## APZ42_015452, 40S ribosomal protein S28, Daphnia magna

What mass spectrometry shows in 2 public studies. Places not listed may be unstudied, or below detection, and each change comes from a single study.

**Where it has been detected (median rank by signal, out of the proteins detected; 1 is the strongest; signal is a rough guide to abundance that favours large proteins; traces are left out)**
* whole body	rank 81 of 4400 (1 study)
* gut	rank 99 of 5000 (1 study)
* whole organism	rank 520 of 2300 (1 study)